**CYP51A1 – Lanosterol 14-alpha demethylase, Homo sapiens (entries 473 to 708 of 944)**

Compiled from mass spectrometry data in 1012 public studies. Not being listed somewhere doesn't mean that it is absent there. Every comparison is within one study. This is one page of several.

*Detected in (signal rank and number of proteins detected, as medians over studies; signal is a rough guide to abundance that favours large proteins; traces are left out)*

* bronchial epithelial cells (Homo sapiens with Severe acute respiratory syndrome-related coronavirus)  no. 2800 of 5400 (1 study)
* luminal progenitor cells  no. 2900 of 5800 (1 study)
* DKFZ-BT66 cells  no. 2800 of 5700 (1 study)
* SD-1 cells  no. 2800 of 5700 (1 study)
* UPMM2 cells  no. 2100 of 3000 (1 study)
* A375 cells  no. 2900 of 6000 (9 studies, middle half 2600 to 3400)
* 3D bone model  no. 2200 of 3300 (1 study)
* SKM-1 cells  no. 2900 of 6000 (1 study)
* differentiated neurons  no. 2200 of 3200 (1 study)
* colorectal adenoma  no. 2700 of 5200 (2 studies, 2300 to 3200)
* HPAF-II cells  no. 2400 of 3800 (2 studies, 1900 to 2800)
* soleus muscle  no. 2900 of 5800 (1 study)
* C3A cells  no. 2200 of 3400 (1 study)
* mammary xenograft tumor (Homo sapiens with Mus musculus)  no. 3400 of 8100 (1 study)
* kidney tubules  no. 2700 of 5000 (1 study)
* colon cancer cells  no. 3000 of 6100 (1 study)
* Merkel cell carcinoma xenograft tumor (Homo sapiens with Mus musculus)  no. 4000 of 11000 (1 study)
* dentate gyrus  no. 2700 of 4900 (1 study)
* bone marrow stromal stem cells  no. 2400 of 3700 (1 study)
* subcutaneous adipose tissue  no. 2400 of 3900 (1 study)
* lung endothelial cells  no. 3600 of 8500 (1 study)
* 143B cells  no. 2600 of 4500 (1 study)
* microglia  no. 3300 of 7200 (1 study)
* 1321N1 cells  no. 4100 of 11000 (1 study)
* colon  no. 2600 of 4400 (4 studies, 1700 to 3400)
* peripheral blood leukemia cells  no. 2900 of 5600 (3 studies, 2700 to 3100)
* RCC4 cells  no. 3100 of 6300 (1 study)
* umbilical vein endothelial cells  no. 3000 of 5600 (4 studies, 1200 to 3600)
* cardiac endothelial cells  no. 3700 of 8400 (1 study)
* brainstem  no. 2500 of 4000 (1 study)
* SK-MEL-239 cells  no. 2700 of 4700 (1 study)
* kidney endothelial cells  no. 3700 of 8500 (1 study)
* iPSC-derived dopaminergic neurons  no. 3800 of 8800 (1 study)
* hippocampal graft (Homo sapiens with Mus musculus)  no. 3500 of 7600 (1 study)
* patient-derived tumoroids  no. 3300 of 6600 (1 study)
* Flp-In 293 cells  no. 3600 of 7700 (1 study)
* head and neck squamous cell carcinoma tumor  no. 3900 of 9200 (1 study)
* HCT-15 cells  no. 3100 of 5900 (2 studies, 1800 to 4400)
* NCI-H292 cells  no. 3200 of 6000 (1 study)
* MDA-MB-415 cells  no. 2600 of 4000 (1 study)
* SW480 and SW620 cells  no. 2500 of 3700 (1 study)
* MEG-01 cells  no. 3500 of 7300 (2 studies, 2400 to 4600)
* peripheral blood AML blasts  no. 3100 of 5500 (1 study)
* low-grade serous ovarian carcinoma cell lines  no. 3100 of 5500 (1 study)
* NCI-H2030 cells  no. 3100 of 5600 (2 studies, 2600 to 3600)
* right atrial appendage  no. 2600 of 3900 (1 study)
* MOLT-4 cells  no. 3100 of 5600 (2 studies, 2800 to 3500)
* articular chondrocytes  no. 3600 of 7200 (1 study)
* tumor  no. 3300 of 6200 (1 study)
* BT-549 cells  no. 3600 of 7200 (2 studies, 3100 to 4100)
* HEL cells  no. 3100 of 5500 (1 study)
* exocrine pancreas parenchyma  no. 3300 of 5900 (1 study)
* HK-2 cells (Homo sapiens with Severe acute respiratory syndrome coronavirus 2)  no. 2800 of 4300 (1 study)
* MAST109 cells  no. 4000 of 8700 (1 study)
* MUTZ-3 cells  no. 2800 of 4200 (1 study)
* jejunal mucosa  no. 3500 of 6400 (1 study)
* brain  no. 3400 of 5700 (2 studies, 3200 to 3500)
* kidney organoids  no. 2900 of 4200 (1 study)
* OCI-AML5 cells  no. 3400 of 5900 (1 study)
* choroid plexus organoids  no. 3600 of 6300 (1 study)
* THP-1 cells (Homo sapiens with Semliki Forest virus)  no. 3200 of 4900 (1 study)
* kidney tubulointerstitium  no. 3800 of 6800 (1 study)
* iPSC-derived astrocytes (Homo sapiens with JC polyomavirus)  no. 4000 of 7600 (1 study)
* tonsil  no. 3300 of 5000 (1 study)
* JeKo-1 cells  no. 3500 of 5500 (1 study)
* synovial membrane  no. 4000 of 7000 (1 study)
* endothelial colony forming cells  no. 4400 of 8300 (1 study)
* prefrontal cortex  no. 4500 of 8500 (1 study)
* sperm  no. 4000 of 6800 (2 studies, 3500 to 4600)
* KURAMOCHI cells  no. 3500 of 5100 (1 study)
* heart left ventricle  no. 4100 of 6800 (2 studies, 3200 to 5000)
* jejunal enterocytes  no. 3900 of 6200 (1 study)
* leukemic stem/progenitor cells  no. 4400 of 7800 (1 study)
* AGS cells  no. 3600 of 5300 (3 studies, 2700 to 3800)
* U251 cells  no. 4100 of 6600 (2 studies, 3000 to 5200)
* HMy2.C1R cells  no. 4500 of 7700 (1 study)
* SW1463 cells  no. 4800 of 8600 (1 study)
* MFM223 and MDA-MB-231 cells  no. 4400 of 6900 (1 study)
* left ventricle  no. 4400 of 6700 (2 studies, 3800 to 4900)
* white matter  no. 4400 of 6900 (1 study)
* LPS141 cells  no. 4900 of 8200 (1 study)
* CD34+ hematopoietic stem/progenitor cells  no. 4600 of 7000 (1 study)
* KCNR cells  no. 5200 of 8700 (1 study)

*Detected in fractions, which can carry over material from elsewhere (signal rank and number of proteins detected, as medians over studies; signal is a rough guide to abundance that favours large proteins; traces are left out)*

* HEK293T cells, REEP5-positive ER membrane vesicles  no. 35 of 3700 (1 study)
* SK-N-AS cells, plasma membrane  no. 110 of 4400 (1 study)
* P493-6 cells, membranes  no. 97 of 2700 (1 study)
* HEK293T cells, SEC61b-positive ER membrane vesicles  no. 86 of 1700 (1 study)
* NB-EBC1 cells, plasma membrane  no. 170 of 5000 (1 study)
* HEK293T cells, microsomes  no. 270 of 6400 (1 study)
* SHEP21N cells, membranes  no. 210 of 3200 (1 study)
* retinal pigment epithelium, mitochondria-enriched fraction  no. 300 of 4100 (1 study)
* metastatic melanoma tissue, extracellular vesicles  no. 410 of 6000 (1 study)
* PNT2 cells, membranes  no. 300 of 3000 (1 study)
* liver, microsomes  no. 360 of 3800 (1 study)
* IMR-90 cells, soluble fraction  no. 550 of 7100 (1 study)
* K562 cells, mitochondria insoluble fraction  no. 360 of 2700 (1 study)
* HEK293T cells, lysosomes  no. 380 of 2700 (1 study)
* T128 cells, cell surface  no. 380 of 2800 (1 study)
* Ewing sarcoma xenograft tumors, plasma membrane (Homo sapiens with Mus musculus)  no. 320 of 1800 (1 study)
* rhabdomyosarcoma cells, membranes  no. 440 of 3300 (1 study)
* lung adenocarcinoma cell lines, membranes  no. 360 of 2200 (1 study)
* SK-BR-3 cells, membranes  no. 390 of 2500 (1 study)
* ARPE-19 cells, late endosomes  no. 390 of 2400 (1 study)
* SK-N-BE(2)-C cells, plasma membrane  no. 560 of 4900 (1 study)
* N/TERT keratinocytes, cell surface  no. 430 of 2800 (1 study)
* SH-SY5Y cells, plasma membrane  no. 560 of 4600 (1 study)
* Kelly cells, plasma membrane  no. 510 of 3400 (1 study)
* BEAS-2B cells, cytoplasm  no. 570 of 3800 (1 study)
* iPSC-derived cortical neurons, insoluble fraction  no. 540 of 3200 (1 study)
* HEK293 cells, mitochondria  no. 540 of 3100 (6 studies, 240 to 880)
* K562 cells, mitochondria  no. 560 of 3100 (1 study)
* pancreatic cancer cell lines, cell surface  no. 610 of 3600 (1 study)
* HCT116 cells, membranes  no. 580 of 3100 (2 studies, 380 to 780)
* HEK293T cells, mitochondria  no. 550 of 2800 (2 studies, 520 to 580)
* kidney organoids, cellular fraction  no. 670 of 4100 (1 study)
* IMR-5 cells, plasma membrane  no. 720 of 4500 (1 study)
* pancreatic cancer cell lines, nucleus  no. 560 of 2800 (1 study)
* HEK293 cells, exported nanoparticle-condensate complexes  no. 560 of 2500 (1 study)
* HEK293F cells, microsomes  no. 680 of 3500 (1 study)
* U2OS cells, mitochondria  no. 530 of 2100 (1 study)
* myoblasts, membranes  no. 640 of 3000 (1 study)
* fibroblasts, organelles  no. 950 of 6700 (1 study)
* neuroblastoma xenograft, plasma membrane  no. 790 of 4300 (1 study)
* A549 cells, early endosomes (Homo sapiens with Influenza A virus)  no. 1100 of 7400 (1 study)
* glioblastoma cells, mitochondria-associated membranes  no. 1100 of 7500 (1 study)
* A549 cells, late endosomes (Homo sapiens with Influenza A virus)  no. 1100 of 7200 (1 study)
* fibroblasts, organelles (Homo sapiens with Murine respirovirus)  no. 1000 of 6700 (1 study)
* induced pluripotent stem cells, mitochondria-enriched membranes  no. 750 of 3300 (1 study)
* umbilical vein endothelial cells, mitochondria  no. 700 of 2900 (1 study)
* virions (Zaire ebolavirus with Homo sapiens)  no. 770 of 3300 (1 study)
* HCT116 cells, mitochondria  no. 710 of 2700 (1 study)
* foreskin fibroblasts, cytoplasm  no. 1100 of 5900 (1 study)
* K562 cells, mitochondria soluble fraction  no. 650 of 2200 (1 study)
* Caco-2 cells, membranes  no. 720 of 2600 (1 study)
* Huh7 cells, cytoplasm  no. 1100 of 5700 (1 study)
* HEK293 cells, nucleoplasm  no. 980 of 4000 (1 study)
* HAP1 cells, mitochondria  no. 810 of 2700 (1 study)
* MRC-5 cells, membranes  no. 820 of 2800 (1 study)
* liver, low-speed pellet  no. 940 of 3600 (1 study)
* NBL-S cells, plasma membrane  no. 1100 of 4800 (1 study)
* kidney organoids, extracellular matrix  no. 970 of 3500 (1 study)
* K562 cells, lysosomal insoluble fraction  no. 1000 of 3600 (1 study)
* fibroblasts, nucleus  no. 1400 of 6600 (1 study)
* U2OS cells, mitochondria-enriched membranes  no. 1100 of 3900 (1 study)
* HEK293T cells, extracellular vesicles  no. 1200 of 4200 (1 study)
* fibroblasts, nucleus (Homo sapiens with Murine respirovirus)  no. 1500 of 6600 (1 study)
* IMR-90 cells, insoluble fraction  no. 1600 of 7300 (1 study)
* engineered vascular tissue, soluble extract  no. 1800 of 8100 (1 study)
* HEK293 cells, soluble fraction  no. 1300 of 4300 (1 study)
* PC-3 cells, membranes  no. 1400 of 4600 (1 study)
* engineered vascular tissue, ECM-enriched extract (guanidine)  no. 1900 of 7800 (1 study)

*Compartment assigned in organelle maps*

* endoplasmic reticulum  U2OS cells, Flp-In 293 cells, MRC-5 cells, fibroblasts, HFFF2 cells, liver, HEK293 cells, SGBS adipocytes, THP-1 cells, iNeurons, CFBE41o- cells, A549 cells

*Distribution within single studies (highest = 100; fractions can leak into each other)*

* bone cancer cell lines 100, skin cancer cell lines 79, autonomic ganglia cancer cell lines 77, liver cancer cell lines 76, down to thyroid cancer cells 33
* hCMEC/D3 cells crude membranes 100, hCMEC/D3 cells plasma membrane 71, HBMEC/ciB cells crude membranes 49, HBMEC/ciB cells plasma membrane 27
* HCC1187 cells 100, HCC70 cells 96, HCC1569 cells 86, SK-BR-3 cells 83, down to HCC1954 cells 53
* SUM149PT cells 100, MCF7 cells 70, CAL-51 cells 56, MDA-MB-157 cells 50, down to HCC1419 cells 34
* hepatocytes 100, hepatic stellate cells 25, liver sinusoidal endothelial cells 20, Kupffer cells 9
* induced pluripotent stem cells 100, embryoid bodies 49, foreskin fibroblasts 45
* induced pluripotent stem cells 100, RKO cells 59, HT-29 cells 32
* embryonic stem cells 100, embryoid bodies 50, foreskin fibroblasts 44
* embryonic stem cells 100, foreskin fibroblasts 39, embryoid bodies 38
* MOLM-13 cells 100, MV4-11 cells 98, ML-2 cells 75, KG-1 cells 64, down to HL-60 cells 2
* SH-4 cells 100, SK-MEL-3 cells 89, SK-MEL-1 cells 66, RPMI-7951 cells 37, down to A375 cells 12
* P30-OHKUBO cells 100, Kasumi-9 cells 87, SEM cells 85, COG-LL-356h cells 82, down to Jurkat cells 8
* foreskin fibroblasts 100, embryonic stem cells 17, 2102Ep cells 10
* fractions of trophectoderm stem cells: nanovesicles 100, whole 39
* HEK293T cells 100, SK-N-AS cells 71, CAL-33 cells 48, Jurkat cells 2
* Huh7 cells 100, PH5CH hepatocytes 57, SNU-182 cells 52, PLC/PRF/5 cells 46, down to HuH-6 cells 30
* A431 cells 100, SK-MEL-2 cells 75, SK-MEL-147 cells 64, MCF7 cells 60, down to LPS141 cells 15
* AsPC-1 cells 100, Panc 10.05 cells 100, HPAC cells 74, PANC-1 cells 61, down to SW1990 cells 40
* GAMG cells 100, A549 cells 94, MCF7 cells 56, LNCaP cells 41, down to Jurkat cells 3
* Huh7 cells 100, PH5CH cells 56, SNU-182 cells 52, PLC/PRF/5 cells 46, down to PH5CM-LTb1 cells 24
* astrocytes 100, GIN31 cells 66, GIN8 cells 46, GIN28 cells 36
* GIN31 cells membranes 100, astrocytes membranes 85, GIN8 cells membranes 65, GIN28 cells membranes 39
* A2780 cells 100, CaOV3 cells 67, JHOC-5 cells 62, OVSAHO cells 39, down to KURAMOCHI cells 10
* NOMO-1 cells 100, MOLM-16 cells 38, K562 cells 18
* MCF10A cells 100, MDA-MB-231 cells 17, BT-549 cells 9
* fractions of HEK293T cells: REEP5-positive ER membrane vesicles 100, microsomes 9, whole 3
* fractions of HEK293T cells: SEC61b-positive ER membrane vesicles 100, microsomes 18, whole 9
* fractions of MDA-MB-231 cells: motile vesicles 100, large extracellular vesicles 87, blebbisomes 86, small extracellular vesicles 19

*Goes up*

* 6 Gy irradiation (48 h) vs untreated, in PBRM1 knockout cells, in human 1BR3-hTERT immortalized fibroblasts: 1.6x (n=2)
* 22Rv1 prostate cancer cells vs benign RWPE-1 cells, both in MEM, in human 22Rv1 prostate cancer cells vs human RWPE-1 benign prostate epithelial cells: 11x (n=3)
* A922500 (DGAT1 inhibitor, 72 h) vs untreated, in human A375 melanoma cells: 1.5x (n=3)
* gemcitabine plus JNK-IN-8 vs gemcitabine alone, in human A375 melanoma cells: 1.6x (n=3)
* CR-1-31-B (10 nM, 36 h) vs DMSO, in human A375 melanoma cells: 1.8x (n=4)
* NS1 G184R vs NS1 G184 virus (F103/M106 background), in human A549 cells: 1.6x (n=6)
* adrenocortical tumour vs normal adrenal tissue, in adrenal gland tissue from children: 3.8x (n=32)
* osteogenic induction for 14 days vs growth medium (day 0), mock control cells, in human ASC/TERT1 adipose-derived mesenchymal stem cells carrying an empty vector: 1.5x (n=3)
* EBV infection (2 days) vs uninfected, in primary B cells isolated from human peripheral blood and cultured: 5.7x (n=3)
* EBV infection (4 days) vs uninfected, in primary B cells isolated from human peripheral blood and cultured: 4.9x (n=3)
* EBV infection (7 days) vs uninfected, in primary B cells isolated from human peripheral blood and cultured: 6.4x (n=3)
* EBV infection (14 days) vs uninfected, in primary B cells isolated from human peripheral blood and cultured: 6.3x (n=3)
* EBV infection (28 days) vs uninfected, in primary B cells isolated from human peripheral blood and cultured: 5.6x (n=3)
* adipogenic differentiation (14 days) vs undifferentiated, in human bone marrow-derived mesenchymal stromal cells expanded in culture: 4.7x (n=5)
* 0.3 µM Compound X (18 h) vs DMSO vehicle, in primary human intrahepatic cholangiocytes grown in culture: 1.5x (n=3)
* 3 µM Compound X (18 h) vs DMSO vehicle, in primary human intrahepatic cholangiocytes grown in culture: 2x (n=3)
* 1% O2 vs 20% O2 for 7 days, in primary human coronary artery endothelial cells cultured for 7 days: 3.1x (n=5)
* neurons vs neural progenitor cells, in cortical neurons differentiated from human induced pluripotent stem cells vs neural progenitor cells differentiated from human induced pluripotent stem cells: 3.4x (n=6)
* Torin plus ATR inhibitor vs Torin alone, in cultured human cells (FamC set): 1.4x (n=4)
* Torin plus ATR inhibitor vs Torin alone, in cultured human cells (FamB set): 1.5x (n=4)
* STM METTL3 inhibitor vs DMSO, in cultured human cells: 1.7x (n=4)
* rosiglitazone vs solvent control, in adipocytes differentiated in culture from stromal vascular fraction cells of human subcutaneous adipose tissue: 2.3x (n=7)
* toxic epidermal necrolysis vs healthy skin, in pan-cytokeratin-positive keratinocytes laser-microdissected from FFPE skin biopsies of people: 1.8x (n=5)
* doxycycline-induced EWSR1-ERG knockdown vs untreated, in human EW-3 Ewing sarcoma cells with doxycycline-inducible EWSR1-ERG shRNA: 1.8x (n=3)
* doxycycline-induced EWSR1-FLI1 knockdown vs untreated, in human EW-7 Ewing sarcoma cells with doxycycline-inducible EWSR1-FLI1 shRNA: 1.6x (n=3)
* neoplastic parenchyma vs histologically healthy acinar parenchyma, in microdissected parenchymal regions of pancreas from pancreatic ductal adenocarcinoma patients: 1.9x (n=9)
* auxin-induced UPF1 depletion (18 h) vs DMSO, in human HCT116 cells with auxin-inducible degron-tagged UPF1: 1.5x (n=5)
* auxin-induced UPF1 depletion (24 h) vs DMSO, in human HCT116 cells with auxin-inducible degron-tagged UPF1: 2x (n=4)
* CSC-enriched spheroids in serum-free 3D culture vs adherent parental cells in serum-containing medium, in human HCT116 colorectal cancer cells: 2.5x (n=3)
* E326K GCase overexpression vs empty vector, in human Flp-In T-REx HEK293 cells inducibly expressing V5-FLAG-tagged GCase or empty vector: 2.2x (n=2)
* BI01590068 (1 µM, 24 h) vs DMSO, in human HEK293 cells: 1.9x (n=3)
* MFN2-FLAG re-expression vs MFN2 knockout, in human HEK293 cells: 1.6x (n=5)
* MG132 vs DMSO in cysteine-free medium, in human HEK293T cells: 4.3x (n=4)
* 14 days on 3D PDMS scaffolds vs day 0, in CD34-positive hematopoietic stem cells from mobilized peripheral blood of healthy donors, expanded in vitro: 1.8x (n=4)
* 5 µM chlordecone vs DMSO vehicle (24 h), in differentiated human HepaRG cells: 2.6x (n=3)
* chlordecone vs none, both with 10 nM bafilomycin A1 (24 h), in differentiated human HepaRG cells: 2.1x (n=3)
* 5 µM chlordecone vs DMSO (24 h), in differentiated human HepaRG cells: 1.8x (n=3)
* 5 µM chlordecone vs DMSO (48 h), in differentiated human HepaRG cells: 1.6x (n=3)
* MG132 (from 2 h after infection) vs no MG132, in vaccinia virus infection at 12 h, in human HFFF-TERT fibroblasts: 1.4x (n=3)
* poliovirus (3 h) vs mock, in polysomes isolated from human Huh7 cells: 3.8x (n=3)
* poliovirus (4 h) vs mock, in polysomes isolated from human Huh7 cells: 23x (n=3)
* PHLDA1 silencing vs control shRNA, in human IMR-32 neuroblastoma cells stably transduced with shRNA lentivirus: 1.7x (n=5)
* day 1 vs day 0 of neuronal differentiation, in H9 human embryonic stem cells differentiating into induced neurons by NGN2 induction: 2.5x (n=2)
* day 2 vs day 0 of neuronal differentiation, in H9 human embryonic stem cells differentiating into induced neurons by NGN2 induction: 2x (n=2)
* day 8 vs day 0 of neuronal differentiation, in H9 human embryonic stem cells differentiating into induced neurons by NGN2 induction: 1.9x (n=2)
* day 10 vs day 0 of neuronal differentiation, in H9 human embryonic stem cells differentiating into induced neurons by NGN2 induction: 1.7x (n=2)
* day 12 vs day 0 of neuronal differentiation, in H9 human embryonic stem cells differentiating into induced neurons by NGN2 induction: 1.7x (n=2)
* lesional vs non-lesional skin of psoriasis patients, in laser-microdissected inner epidermis (excluding stratum corneum) of human skin biopsies: 1.8x (n=8)
* lesional psoriasis skin vs healthy control skin, in laser-microdissected inner epidermis (excluding stratum corneum) of human skin biopsies: 1.7x (n=8)
* day 60 vs day 5 of maturation, cTnC D65A mutant, in human iPSC-derived cardiomyocytes: 2.1x (n=3)
* day 7 of neuronal differentiation vs undifferentiated iPSCs, in human KOLF2.1J iPSCs differentiated into neurons in culture: 1.9x (n=5)
* day 1 vs day 0 of doxycycline-induced NGN3 differentiation, in human NGN3-inducible iPSC-derived neurons (NGN3m line) differentiated in culture: 2.1x (n=3)
* day 5 vs day 0 of doxycycline-induced NGN3 differentiation, in human NGN3-inducible iPSC-derived neurons (NGN3m line) differentiated in culture: 2.1x (n=3)
* day 4 of differentiation vs day 0 iPSCs, in human Ff-I01 iPSCs differentiated into hepatocyte-like cells in 2D culture: 2.4x (n=2)
* day 7 of differentiation vs day 0 iPSCs, in human Ff-I01 iPSCs differentiated into hepatocyte-like cells in 2D culture: 2.4x (n=3)
* day 9 of differentiation vs day 0 iPSCs, in human Ff-I01 iPSCs differentiated into hepatocyte-like cells in 2D culture: 2.2x (n=3)